## Paracoccidioides brasiliensis Alpha-NAC (PADG_04730)

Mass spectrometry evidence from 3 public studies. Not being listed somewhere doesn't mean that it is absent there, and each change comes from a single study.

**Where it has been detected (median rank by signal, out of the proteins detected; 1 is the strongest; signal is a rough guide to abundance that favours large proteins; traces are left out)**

- yeast cells | rank 41 of 1200 (1 study)
- cultured cells | rank 80 of 1000 (2 studies, 79 to 82)

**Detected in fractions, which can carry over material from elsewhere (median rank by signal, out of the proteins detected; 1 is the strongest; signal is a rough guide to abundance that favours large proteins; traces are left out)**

- cultured cells, extracellular vesicles | rank 91 of 660 (1 study)